## Exostosin glycosyltransferase 2 (Ext2) in Rattus norvegicus

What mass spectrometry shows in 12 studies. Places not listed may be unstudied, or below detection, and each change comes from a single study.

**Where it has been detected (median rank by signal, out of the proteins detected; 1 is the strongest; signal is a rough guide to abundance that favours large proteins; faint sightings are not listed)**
INS-1E cells — #1800 of 10000 (1 study)
RCS cells — #1400 of 3400 (1 study)
neurointermediate lobe of pituitary — #2300 of 7400 (2 studies, 1900 to 2800)
R28 cells — #1900 of 4200 (1 study)
liver — #3300 of 5900 (2 studies, 1800 to 4800)
heart primordium — #3900 of 7200 (1 study)
primitive heart tube — #3900 of 7100 (1 study)
bone marrow mesenchymal stromal cells — #4500 of 7300 (1 study)
heart — #4500 of 6700 (1 study)

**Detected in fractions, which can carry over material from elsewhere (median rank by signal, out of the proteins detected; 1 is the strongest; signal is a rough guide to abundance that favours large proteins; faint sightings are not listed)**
L6 myoblasts, membranes — #440 of 6200 (1 study)
INS-1E cells, membranes — #830 of 9300 (1 study)
INS-1E cells, nucleus — #1700 of 9300 (1 study)

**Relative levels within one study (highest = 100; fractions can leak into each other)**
fractions of INS-1E cells: membranes 100, nucleus 49, whole 40

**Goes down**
thapsigargin 200 nM (16 h) vs untreated [rat INS-1E insulinoma cells]: 2.3-fold (n=2)
thapsigargin 200 nM (24 h) vs untreated [rat INS-1E insulinoma cells]: 2.2-fold (n=2)
1 day of differentiation vs undifferentiated myoblasts [membrane-enriched fraction of rat L6 myoblast cell line differentiated into myotubes]: 1.3-fold (n=3)
3 days of differentiation vs undifferentiated myoblasts [membrane-enriched fraction of rat L6 myoblast cell line differentiated into myotubes]: 1.9-fold (n=3)
7-day myotubes vs undifferentiated myoblasts [membrane-enriched fraction of rat L6 myoblast cell line differentiated into myotubes]: 2.3-fold (n=3)

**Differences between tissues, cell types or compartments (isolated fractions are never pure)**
membrane fraction vs total lysate [Rattus norvegicus INS-1E cells]: 2-fold higher (n=3)